Title: UDP-N-acetylhexosamine pyrophosphorylase (Uap1), Mus musculus

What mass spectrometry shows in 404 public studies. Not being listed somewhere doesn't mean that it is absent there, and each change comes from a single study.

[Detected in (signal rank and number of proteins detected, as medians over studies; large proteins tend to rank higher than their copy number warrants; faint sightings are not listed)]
* synovial fluid; no. 160 of 2000 (1 study)
* large intestine; no. 620 of 7300 (1 study)
* colonic mucus; no. 300 of 1500 (1 study)
* colon (Mus musculus with Citrobacter rodentium); no. 540 of 4700 (1 study)
* proximal colon; no. 650 of 5900 (1 study)
* Paneth cells; no. 660 of 4600 (1 study)
* intestinal epithelial cells; no. 870 of 7300 (1 study)
* distal colon; no. 840 of 6000 (1 study)
* Paneth cells (Mus musculus with Salmonella enterica); no. 740 of 4600 (1 study)
* ML-1 cells; no. 980 of 7000 (1 study)
* MH22a cells; no. 950 of 6300 (1 study)
* sublingual gland; no. 770 of 3900 (1 study)
* gastric epithelial cells; no. 840 of 4400 (1 study)
* colon; no. 730 of 3300 (12 studies, middle half 570 to 1100)
* colon epithelial cells; no. 870 of 4700 (5 studies, 670 to 2200)
* submandibular gland; no. 820 of 3900 (1 study)
* cecum; no. 890 of 4200 (1 study)
* colon secretory progenitor cells; no. 480 of 1100 (1 study)
* pericytes; no. 1000 of 5000 (1 study)
* tenocytes; no. 1200 of 6200 (1 study)
* adipose tissue; no. 1200 of 6500 (1 study)
* subcutaneous white adipose tissue; no. 1200 of 6100 (3 studies, 1200 to 2000)
* cone photoreceptors; no. 530 of 1100 (1 study)
* small intestine; no. 1200 of 6000 (2 studies, 850 to 1600)
* morula; no. 840 of 2400 (4 studies, 730 to 1200)
* stomach; no. 1600 of 7700 (3 studies, 790 to 4100)
* embryo head; no. 1600 of 7400 (1 study)
* peritoneal macrophages; no. 1500 of 6800 (1 study)
* pancreatic cancer organoids; no. 1400 of 5100 (1 study)
* ileum; no. 1500 of 6100 (1 study)
* gonadal adipose tissue; no. 1600 of 6400 (1 study)
* iKras PDAC cells; no. 1400 of 5100 (1 study)
* colon absorptive progenitor cells; no. 810 of 1600 (1 study)
* primary myoblasts; no. 1600 of 6000 (1 study)
* blastocyst; no. 1200 of 3100 (4 studies, 800 to 2200)
* C2C12 cells; no. 1600 of 6100 (2 studies, 740 to 2500)
* peritoneal mast cells; no. 1500 of 4700 (1 study)
* podocytes; no. 1900 of 7400 (1 study)
* intestine; no. 1800 of 6200 (2 studies, 1400 to 2100)
* preCFU-E bone marrow progenitors; no. 1500 of 4400 (1 study)
* pancreatic epithelial cells; no. 1700 of 5400 (1 study)
* subcutaneous adipose tissue; no. 1900 of 6200 (2 studies, 1500 to 2300)
* embryonic fibroblasts; no. 2000 of 6400 (20 studies, middle half 1700 to 2400)
* visceral adipose tissue; no. 2000 of 6300 (2 studies, 1600 to 2300)
* pancreas; no. 2200 of 7400 (2 studies, 2000 to 2300)
* colon enterocytes; no. 970 of 1500 (1 study)
* nucleus pulposus; no. 1700 of 4300 (1 study)
* spermatocytes; no. 2200 of 7000 (1 study)
* kidney; no. 1900 of 5500 (20 studies, middle half 1600 to 2800)
* colon crypt stem cells; no. 1100 of 1600 (1 study)
* jejunum; no. 1900 of 5400 (3 studies, 1600 to 3500)
* C2C12 myoblasts; no. 1100 of 1700 (1 study)
* LLC cells; no. 2000 of 5500 (1 study)
* sciatic nerve; no. 2100 of 6400 (5 studies, 2100 to 2700)
* epididymal white adipose tissue; no. 2000 of 5500 (4 studies, 1400 to 2300)
* tendon; no. 1600 of 3600 (1 study)
* calvarial osteoblasts; no. 1900 of 4800 (1 study)
* spinal cord; no. 2000 of 5400 (2 studies, 1900 to 2100)
* blood plasma; no. 1300 of 2400 (1 study)
* MutuDC cells; no. 2200 of 6400 (1 study)
* thoracic aorta; no. 2500 of 7900 (1 study)
* midbrain; no. 2000 of 5100 (1 study)
* B16-F10 cells; no. 2400 of 7400 (1 study)
* Th2 cells; no. 2400 of 7200 (2 studies, 1400 to 3300)
* anterior presomitic mesoderm; no. 2500 of 7500 (1 study)
* liver; no. 2100 of 5300 (64 studies, middle half 1700 to 2500)
* colon epithelium (Mus musculus with Citrobacter rodentium); no. 2300 of 6300 (1 study)
* posterior presomitic mesoderm; no. 2500 of 7400 (1 study)
* MPC3 cells; no. 1500 of 2500 (1 study)
* peritoneal exudate cells; no. 2000 of 4700 (1 study)
* somites; no. 2600 of 7500 (1 study)
* small intestine epithelium; no. 1900 of 4200 (2 studies, 1900 to 2000)
* rectus femoris muscle; no. 1600 of 2700 (1 study)
* left atrium; no. 2200 of 5300 (2 studies, 1900 to 2400)
* embryo; no. 2200 of 5400 (2 studies, 940 to 3500)
* E0771 cells; no. 2400 of 6000 (1 study)
* thalamus; no. 2900 of 8800 (1 study)
* cortex; no. 2300 of 5400 (2 studies, 1600 to 2900)
* NSC-34 cells; no. 2500 of 6300 (1 study)
* 3T3-L1 adipocytes; no. 1700 of 3000 (1 study)
* bone marrow; no. 2700 of 7600 (2 studies, 1200 to 4300)
* cortical astrocytes; no. 2500 of 6500 (1 study)
* NIH-3T3 cells; no. 2200 of 4900 (5 studies, 1400 to 3000)
* right atrium; no. 2400 of 5500 (2 studies, 2200 to 2500)
* C2C12 myotubes; no. 2300 of 5400 (2 studies, 2100 to 2600)
* neuroblastoma tumor; no. 2900 of 8200 (2 studies, 1600 to 4200)
* GT1-7 cells; no. 1900 of 3700 (1 study)
* skin fibroblasts; no. 2300 of 5400 (1 study)
* diaphragm; no. 2500 of 6100 (1 study)
* neural retina; no. 2600 of 6200 (2 studies, 2500 to 2600)
* reticulocytes; no. 1600 of 2500 (1 study)
* retina; no. 2400 of 5400 (6 studies, 2000 to 3100)
* forepaw; no. 1900 of 3500 (1 study)
* pancreatic islets; no. 3000 of 8400 (3 studies, 1300 to 3000)
* muscle stem cells; no. 2500 of 5900 (2 studies, 1500 to 3500)
* late 2-cell embryo; no. 2400 of 5200 (2 studies)
* CLU177 cells; no. 2100 of 4100 (1 study)
* cardiac outflow tract; no. 2700 of 6200 (1 study)
* N9 microglia; no. 2700 of 6300 (1 study)
* intestinal organoids; no. 2500 of 5300 (2 studies, 2400 to 2500)
* spinal cord macrophages; no. 3100 of 8400 (1 study)
* mast cells; no. 2800 of 6600 (1 study)
* fibroblasts; no. 2800 of 6400 (2 studies, 2600 to 3000)
* cancer-associated fibroblasts; no. 2600 of 5500 (1 study)
* B16 cells; no. 2600 of 5600 (1 study)
* soleus muscle; no. 2100 of 3800 (2 studies, 1600 to 2700)
* kidney tubules; no. 2700 of 6100 (2 studies, 2500 to 3000)
* intestinal crypts; no. 2200 of 4100 (1 study)
* CD8+ T cells; no. 3000 of 7100 (7 studies, 630 to 4400)
* leukemia stem cells; no. 2800 of 6100 (2 studies, 2100 to 3500)
* blood myeloid cells; no. 2800 of 6000 (1 study)
* cerebral cortex; no. 3000 of 6800 (7 studies, 870 to 4000)
* prefrontal cortex; no. 2700 of 5600 (4 studies, 2500 to 3400)
* heart infarct border zone; no. 2000 of 2900 (1 study)
* alveolar type 2 cells; no. 2200 of 3700 (1 study)
* striatum; no. 3100 of 7200 (4 studies, 2000 to 3300)
* T cells; no. 3200 of 7400 (1 study)
* Pfa1 cells; no. 2300 of 4100 (1 study)
* pluripotent stem cells; no. 3100 of 7000 (1 study)
* activated CD4+ T cells; no. 2600 of 4800 (1 study)
* Hepa 1-6 cells; no. 3200 of 7800 (1 study)
* dorsal root ganglion; no. 3500 of 8800 (2 studies, 3100 to 3800)
* Th17 cells; no. 2900 of 6000 (1 study)
* right ventricle; no. 2600 of 4900 (2 studies, 2500 to 2700)
* cultured hippocampal neurons; no. 2500 of 4400 (1 study)
* round spermatids; no. 2900 of 6100 (2 studies, 2700 to 3100)
* CGR8 cells; no. 2900 of 6000 (1 study)
* mIMCD3 cells; no. 2800 of 5400 (1 study)
* cortical neurons; no. 2900 of 5900 (4 studies, 2300 to 3200)
* blood basophils; no. 2300 of 3700 (1 study)
* hepatocytes; no. 3400 of 7600 (3 studies, 2200 to 4600)
* spermatogonia; no. 3000 of 5900 (2 studies)
* quadriceps muscle; no. 2500 of 4000 (1 study)
* blood progenitor cells; no. 3600 of 8300 (1 study)
* MII oocytes; no. 2900 of 5200 (2 studies, 2200 to 3600)
* ovary; no. 3600 of 7900 (1 study)
* brain; no. 3200 of 6300 (20 studies, middle half 2300 to 4200)
* glomeruli; no. 4000 of 9700 (1 study)
* left ventricle; no. 2800 of 4900 (3 studies, 2500 to 3200)
* hippocampus; no. 2900 of 5000 (17 studies, middle half 2500 to 3200)
* lung; no. 3400 of 6800 (10 studies, middle half 2600 to 3900)
* spinal cord stem cell cultures; no. 3600 of 7700 (1 study)
* back skin; no. 2500 of 3600 (1 study)
* head; no. 3100 of 5800 (1 study)
* immortalized bone marrow-derived macrophages; no. 2800 of 4800 (2 studies, 2700 to 2900)
* heart left ventricle; no. 2800 of 4700 (2 studies, 2400 to 3200)
* neocortex; no. 3000 of 5100 (1 study)
* lung fibroblasts; no. 3500 of 7100 (1 study)
* NCU10K cells; no. 2500 of 3600 (1 study)
* thymus; no. 3700 of 7900 (2 studies, 3300 to 4200)
* embryonic stem cells; no. 3200 of 5700 (10 studies, middle half 2800 to 3500)
* CD4+ T cells; no. 3600 of 7100 (3 studies, 3600 to 5100)
* bone marrow monocytes; no. 2800 of 4200 (1 study)
* spleen; no. 3700 of 7500 (9 studies, middle half 3200 to 3800)
* brown adipose tissue; no. 2900 of 4700 (7 studies, 1200 to 3900)
* AML cells; no. 3200 of 5600 (1 study)
* skeletal muscle; no. 2900 of 4600 (3 studies, 1800 to 3800)
* cytotoxic T cells; no. 3400 of 6300 (4 studies, 3000 to 4600)
* activated B cells; no. 3800 of 7800 (2 studies, 3000 to 4700)
* mini-oocytes; no. 3400 of 6000 (1 study)
* testis; no. 3900 of 7800 (4 studies, 1400 to 4200)
* lineage-negative bone marrow cells; no. 2800 of 4000 (1 study)
* lymph node T cells; no. 3700 of 7000 (1 study)
* activated splenocytes; no. 3200 of 5000 (1 study)
* hypothalamus; no. 3700 of 6700 (4 studies, 3000 to 4200)
* preMegE bone marrow progenitors; no. 2900 of 4200 (1 study)
* retinal progenitor cells; no. 3100 of 4700 (1 study)
* heart; no. 3100 of 4900 (12 studies, middle half 2100 to 3400)
* liver sinusoidal endothelial cells; no. 3700 of 6500 (1 study)
* sperm; no. 3100 of 4600 (2 studies, 2700 to 3400)
* nucleus accumbens; no. 3400 of 5400 (1 study)
* MIN6 cells; no. 4300 of 8300 (1 study)
* bone marrow-derived macrophages; no. 3900 of 7100 (4 studies, 3400 to 4300)
* forebrain; no. 4100 of 7600 (1 study)
* immortalized macrophages; no. 3300 of 4900 (1 study)
* hepatoma cells; no. 4400 of 8600 (1 study)
* small cell lung cancer cells; no. 3600 of 5700 (1 study)
* kidney glomerulus; no. 4500 of 8800 (1 study)
* primary neurons; no. 4600 of 9200 (1 study)
* gastruloids; no. 3400 of 5000 (1 study)
* BV-2 cells; no. 4000 of 6200 (3 studies, 3400 to 5300)
* hematopoietic progenitor cells; no. 4200 of 6600 (1 study)
* microglia; no. 4400 of 7200 (4 studies, 3900 to 5300)
* Ba/F3 cells; no. 3900 of 5700 (1 study)
* forearm bone; no. 4200 of 6400 (1 study)
* glomerulus; no. 4600 of 7200 (2 studies, 3900 to 5200)
* brain endothelial cells; no. 4600 of 7200 (1 study)
* cerebellum; no. 4400 of 6700 (4 studies, 3500 to 4700)
* mammary xenograft tumor (Homo sapiens with Mus musculus); no. 4900 of 8100 (1 study)
* pancreatic cancer cells; no. 4600 of 7100 (1 study)
* B cells; no. 4800 of 7200 (2 studies, 4700 to 4900)
* gonadal white adipocytes; no. 5000 of 7600 (1 study)
* IMG microglial cells; no. 5000 of 7700 (2 studies, 4900 to 5200)

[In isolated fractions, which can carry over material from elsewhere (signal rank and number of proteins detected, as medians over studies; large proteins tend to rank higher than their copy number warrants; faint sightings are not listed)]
* mesothelial cells, cytosol; no. 780 of 4200 (1 study)
* embryonic fibroblasts, cytoplasm; no. 600 of 2000 (1 study)
* small intestinal epithelial cells, cytosol; no. 1100 of 4900 (1 study)
* bone marrow, cytoplasm; no. 1500 of 7300 (1 study)
* liver, post-nuclear supernatant; no. 1100 of 3800 (1 study)
* gastrocnemius muscle, soluble fraction; no. 1300 of 4300 (1 study)
* liver, cytoplasm; no. 1700 of 6600 (1 study)
* C2C12 cells, cytoplasm; no. 1800 of 6900 (1 study)
* brain microvessels, microvascular fragments; no. 2700 of 9100 (1 study)

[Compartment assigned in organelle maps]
* cytoplasm; liver

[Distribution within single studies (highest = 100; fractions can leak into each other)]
* left atrium 100, right atrium 68, right ventricle 54, left ventricle 49
* kidney 100, liver 85, brain 41
* morula 100, blastocyst 82, 8-cell embryo 71, late 1-cell embryo 68, down to late 2-cell embryo 33
* kidney 100, liver 87, brain 43
* large intestine 100, small intestine 57, subcutaneous white adipose tissue 52, bone marrow 41, down to brain 16
* paw skin 100, sciatic nerve 88, dorsal root ganglion 34, dorsal spinal cord 33
* fractions of 4T1 cells: blebbisomes 100, small extracellular vesicles 90, large extracellular vesicles 76, motile vesicles 48, down to 2800 g pellet 46

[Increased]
* low-quality vs standard-quality feeder layer, medium at 16 h — conditioned medium of lethally irradiated mouse 3T3-J2 fibroblast feeder cells — 1.7× (n=3)
* anti-CD40 + IL-4 (40 h) vs naive — B cells purified from lymph nodes of adult C57BL/6 mice — 1.6× (n=3)
* anti-IgM + anti-CD40 + IL-4 (40 h) vs naive — B cells purified from lymph nodes of adult C57BL/6 mice — 2.7× (n=3)
* anti-IgM + IL-4 (40 h) vs naive — B cells purified from lymph nodes of adult C57BL/6 mice — 1.9× (n=3)
* blastocyst vs full-grown oocyte — blastocysts from C57BL/6J female x PWK/PhJ male mice, cultured in vitro from 8-cell embryos vs full-grown oocytes of C57BL/6J female mice — quantified only in Blastocyst (n=2)
* FOXK1 overexpression vs empty vector, both activated with CD3/CD28 for 24 h — primary CD4+ T cells from mice transduced with a Foxk1 vector vs primary CD4+ T cells from mice transduced with an empty vector — 1.5× (n=4)
* FOXK1 overexpression vs empty vector, both activated with CD3/CD28 for 48 h — primary CD4+ T cells from mice transduced with a Foxk1 vector vs primary CD4+ T cells from mice transduced with an empty vector — 1.6× (n=4)
* CD3/CD28 stimulation for 48 h vs not stimulated, Foxk1 knockout — CD8+ T cells from wild-type mice — 2.5× (n=4)
* Citrobacter rodentium infection (14 days) vs uninfected, in epithelial Dhps-deleted mice — isolated colonic epithelial cells of mice — 1.8× (n=3)
* differentiated enterocyte-like state (Wnt inhibition with IWP-2) vs crypt-like state (Wnt stimulation with CHIR99021) — mini-gut organoids grown from mouse Lgr5+ intestinal stem cells in Matrigel — 1.6× (n=3)
* differentiated (Wnt inhibition, IWP-2) vs crypt-like (Wnt stimulation, CHIR99021) — mini-gut organoids grown in Matrigel from mouse Lgr5+ intestinal stem cells — 1.7× (n=3)
* 4-OHT-induced Cdk8 deletion (Cdk8/19 knockout) vs ethanol vehicle — small intestinal organoids from VillinCreER T2 Cdk8 flox/flox Cdk19 knockout mice — 1.5× (n=3)
* 4 weeks vs 1 week of age — kidney of C57BL/6J mice — 1.7× (n=10)
* sepsis-associated acute kidney injury vs sepsis without kidney injury, both 24 h after LPS — kidney of adult male C57BL/6 mice — 2.3× (n=6)
* Slc6a6 (TauT) knockout vs wild type — Lin-negative leukemia stem cells sorted from spleens of leukemic mice — 1.6× (n=5)
* 4 weeks vs 1 week of age — liver of C57BL/6J mice — 1.7× (n=10)
* IgE, IL-4 and IL-33 vs untreated — cultured primary mouse mast cells — 1.6× (n=4)
* CpG vs mock — MutuDC dendritic cell line from mouse — 1.5× (n=3)
* Maea conditional knockout vs wild type — sorted blood reticulocytes of mice — 1.9× (n=3)
* Ube2h conditional knockout vs wild type — sorted blood reticulocytes of mice — 2× (n=3)
* Ypel5 conditional knockout vs wild type — sorted blood reticulocytes of mice — 1.5× (n=3)
* Ube2h conditional knockout (Vav1-Cre) vs wild type — sorted blood reticulocytes of mice — 1.7× (n=3)
* Maea conditional knockout (Vav1-Cre) vs wild type — sorted blood reticulocytes of mice — 1.8× (n=2)

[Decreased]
* TLR9 ligand added vs none, in wild-type B cells stimulated with anti-IgM and anti-CD40 — splenic CD23+ B cells from mice, purified and stimulated in vitro — 1.4× (n=4)
* TLR9 ligand added vs none, in Rock1 knockout B cells stimulated with anti-IgM and anti-CD40 — splenic CD23+ B cells from mice, purified and stimulated in vitro — 1.5× (n=4)
* mTOR inhibitor (5 days) vs normal E4.5 — single pre-implantation mouse embryos — quantified only in E4.5 normal (n=4)
* 12 weeks high-fat diet vs chow diet, in wild type — brown adipose tissue of mice — 1.6× (n=4)
* oxaliplatin (50 uM, 48 h) vs vehicle — cultured dorsal root ganglion explants of adult wild-type mice — 1.7× (n=4)
* CYLD-deficient vs wild-type, day 3 of reprogramming — mouse embryonic fibroblasts and early iPSC colonies during reprogramming with Yamanaka factors — 1.6× (n=3)
* CYLD-deficient vs wild-type, day 4 of reprogramming — mouse embryonic fibroblasts and early iPSC colonies during reprogramming with Yamanaka factors — 1.8× (n=3)
* 8 weeks high-fat diet vs 8 weeks regular chow — epididymal visceral white adipose tissue of mice — 7.1× (n=5)
* 48 h vs 0 h — mouse embryonic stem cell-derived gastruloids — 1.6× (n=3)
* cardiac-specific Cox10 knockout vs wild type — heart of young mice — 1.3× (n=5)
* unilateral ureteral obstruction vs sham operation — kidney of adult mice — 2.5× (n=5)
* liver-specific Lonp1 knockout vs wild type — liver of mice — 1.8× (n=3)
* cerulein-induced acute pancreatitis vs sham — pancreas of mice — 1.6× (n=6)

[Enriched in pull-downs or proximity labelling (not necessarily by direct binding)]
* LysoTag lysosome IP vs mock IP, VPS35 D620N — anti-HA pull-downs from immortalized mouse embryonic fibroblasts — quantified only in D620N lysosome IP (n=6)

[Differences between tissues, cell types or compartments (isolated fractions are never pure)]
* MoVes vs small EVs — extracellular vesicles from mouse 4T1 breast cancer cells — 1.7× lower (n=3)
* MoVes vs large EVs — extracellular vesicles from mouse 4T1 breast cancer cells — 1.8× lower (n=3)
* secretory progenitors and deep crypt secretory cells vs stem cells — Mus musculus — 3.8× higher (n=3)
* cTECs vs mTECs — Mus musculus — 1.4× lower (n=3)
* distal vs proximal colon epithelium — Mus musculus — 1.5× lower (n=4)
* kidney vs brain — Mus musculus — 2.4× higher (n=2)
* kidney vs brain — Mus musculus — 2.3× higher (n=2)
* left atrium vs left ventricle — heart tissue of mice — 2× higher (n=3)
* Lgr5-high cells vs Lgr5-low cells — Mus musculus — 1.7× lower (n=12)
* liver vs brain — Mus musculus — 2.1× higher (n=2)
* liver vs brain — Mus musculus — 2× higher (n=2)
* preCFU-E vs preMegE, both wild type — Mus musculus — 4× higher (n=3)
* exosomes vs parental cell lysate — Mus musculus T-cell blasts — 37× higher (n=3)